== Rattus norvegicus Chmp3 – Charged multivesicular body protein 3 [Q8CGS4] ==

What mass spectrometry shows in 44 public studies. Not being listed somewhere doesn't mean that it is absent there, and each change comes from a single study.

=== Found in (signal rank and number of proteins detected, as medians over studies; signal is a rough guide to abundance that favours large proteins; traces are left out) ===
NR8383 cells — no. 1200 of 6000 (1 study)
spermatids — no. 1200 of 4200 (1 study)
INS-1E cells — no. 1800 of 10000 (1 study)
lateral septum — no. 1100 of 3800 (1 study)
spleen — no. 970 of 2600 (1 study)
prostate — no. 1200 of 3900 (1 study)
spermatocytes — no. 1300 of 4300 (1 study)
urine — no. 860 of 1900 (1 study)
medial prefrontal cortex — no. 1400 of 4500 (1 study)
glomerulus — no. 1700 of 6200 (1 study)
kidney — no. 1400 of 4000 (6 studies, 1200 to 3000)
bone marrow mesenchymal stromal cells — no. 2000 of 7300 (1 study)
kidney tubules — no. 1800 of 5900 (1 study)
testis — no. 1300 of 3000 (4 studies, 1100 to 2800)
Sertoli cells — no. 1700 of 4400 (1 study)
heart — no. 1900 of 5500 (4 studies, 1200 to 2700)
INS-1 832/13 cells — no. 1500 of 3200 (1 study)
primitive heart tube — no. 2300 of 7100 (1 study)
skeletal muscle — no. 1100 of 1700 (1 study)
heart primordium — no. 2300 of 7200 (1 study)
cardiomyocytes — no. 1900 of 4700 (2 studies, 1800 to 2000)
PC12 cells — no. 1300 of 1900 (1 study)
cerebral cortex — no. 1900 of 3900 (1 study)
hippocampus — no. 2200 of 4800 (5 studies, 1200 to 3200)
frontal cortex — no. 2400 of 5800 (2 studies, 2400 to 2500)
liver — no. 1600 of 2500 (6 studies, 1400 to 2700)
spinal cord — no. 2400 of 5500 (4 studies, 1200 to 3100)
RCS cells — no. 1900 of 3400 (1 study)
brain — no. 1800 of 2800 (4 studies, 1400 to 2600)
cerebellar white matter — no. 2400 of 4900 (1 study)
nucleus accumbens — no. 2800 of 5900 (2 studies, 1600 to 3900)
lung — no. 2600 of 5100 (3 studies, 1100 to 2800)
cultured neuronal cells — no. 2900 of 6300 (1 study)
heart left ventricle — no. 2300 of 3900 (1 study)
cerebellum molecular layer — no. 2700 of 5100 (1 study)
neurointermediate lobe of pituitary — no. 3400 of 7400 (2 studies, 2800 to 4100)
right ventricle — no. 3000 of 5300 (1 study)
left ventricle — no. 3100 of 5400 (1 study)
INS-1 cells — no. 3100 of 5000 (1 study)
left atrium — no. 3600 of 5600 (1 study)
right atrium — no. 3700 of 5700 (1 study)

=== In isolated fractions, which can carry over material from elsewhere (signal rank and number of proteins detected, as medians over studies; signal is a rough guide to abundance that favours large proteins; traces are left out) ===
INS-1E cells, cytoplasm — no. 1000 of 6800 (1 study)

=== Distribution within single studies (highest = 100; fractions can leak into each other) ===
fractions of INS-1E cells: cytoplasm 100, whole 37, nucleus 4, membranes 3

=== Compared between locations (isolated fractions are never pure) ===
Rattus norvegicus INS-1E cells | cytoplasm vs total lysate | 2× higher (n=3)
Rattus norvegicus INS-1E cells | membrane fraction vs total lysate | 16× lower (n=3)
Rattus norvegicus INS-1E cells | nucleus vs total lysate | 9.5× lower (n=3)
Rattus norvegicus | testis vs liver | 1.6× higher (n=3)